## Agmat (Guanidino acid hydrolase, mitochondrial), Rattus norvegicus [Q0D2L3]

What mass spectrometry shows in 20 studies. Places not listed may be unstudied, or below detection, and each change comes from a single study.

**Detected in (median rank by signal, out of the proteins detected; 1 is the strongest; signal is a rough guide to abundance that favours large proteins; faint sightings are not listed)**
- kidney tubules	no. 300 of 5900 (1 study)
- glomerulus	no. 530 of 6200 (1 study)
- liver	no. 500 of 3300 (13 studies, middle half 440 to 630)
- kidney	no. 700 of 4000 (6 studies, 510 to 910)
- primary hepatocytes	no. 610 of 2200 (1 study)

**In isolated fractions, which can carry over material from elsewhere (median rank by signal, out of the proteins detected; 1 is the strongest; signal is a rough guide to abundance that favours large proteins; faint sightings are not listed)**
- juxtamedullary renal cortex, depleted of abundant proteins	no. 210 of 1500 (1 study)
- liver, microsomes	no. 500 of 5400 (1 study)
- outer renal cortex, depleted of abundant proteins	no. 270 of 1500 (1 study)

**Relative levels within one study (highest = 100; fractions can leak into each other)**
- liver 100, kidney 40
- kidney 100

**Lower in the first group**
- pork protein diet vs casein diet — liver of male Sprague-Dawley rats — 1.9-fold (n=10)

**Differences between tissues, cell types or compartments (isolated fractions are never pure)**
- brain vs liver — Rattus norvegicus — quantified only in liver (n=3)
- kidney vs lung — Rattus norvegicus — quantified only in kidney (n=8, technical repeats)
- kidney vs liver — Rattus norvegicus — 2-fold lower (n=3)
- tubules vs glomeruli, after ex vivo perifusion — Rattus norvegicus — 2.5-fold higher (n=3)
- liver vs brain — Rattus norvegicus — quantified only in liver (n=8, technical repeats)
- lung vs kidney — Rattus norvegicus — quantified only in kidney (n=4)
- testis vs liver, both fresh frozen — Rattus norvegicus — quantified only in liver frozen (n=4)
- testis vs kidney — Rattus norvegicus — quantified only in kidney (n=4)
- testis vs liver — Rattus norvegicus — quantified only in liver (n=3)